**Drosophila melanogaster Non-specific serine/threonine protein kinase (sti) [M9PI41]**

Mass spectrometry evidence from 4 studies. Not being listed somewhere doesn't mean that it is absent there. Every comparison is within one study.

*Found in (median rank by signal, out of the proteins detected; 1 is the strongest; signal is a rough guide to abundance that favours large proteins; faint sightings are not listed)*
* S2R+ cells — no. 570 of 4200 (1 study)

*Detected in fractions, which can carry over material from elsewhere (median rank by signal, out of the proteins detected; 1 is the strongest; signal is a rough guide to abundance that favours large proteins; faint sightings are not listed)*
* S2 cells, lipid droplets — no. 660 of 4100 (1 study)
* Kc167 cells, nucleus — no. 720 of 3600 (1 study)

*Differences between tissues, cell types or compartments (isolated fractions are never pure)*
* jump muscle vs flight muscle — Drosophila melanogaster — 2.6x higher (n=2)